# Sarcomere length short, isoform B (sals), Drosophila melanogaster [Q9VGN4]

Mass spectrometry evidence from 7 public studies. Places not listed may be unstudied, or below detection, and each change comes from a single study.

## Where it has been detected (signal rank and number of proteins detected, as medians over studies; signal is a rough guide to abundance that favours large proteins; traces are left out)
female reproductive tract: rank 610 of 1700 (1 study)
flight muscle: rank 830 of 2200 (1 study)
head: rank 2100 of 5800 (2 studies, 1900 to 2300)
prepupa: rank 2300 of 6900 (1 study)
larva: rank 2700 of 5100 (2 studies, 2600 to 2700)

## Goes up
indirect flight muscles of adult Drosophila melanogaster; salm knockdown vs wild type: 4.9-fold (n=2)

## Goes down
whole third instar Drosophila melanogaster larvae; heterozygous dilp1 mutation vs mtDNA mutator alone: 1.7-fold (n=4)

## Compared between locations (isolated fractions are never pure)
Drosophila melanogaster; jump muscle vs flight muscle: 4.1-fold higher (n=2)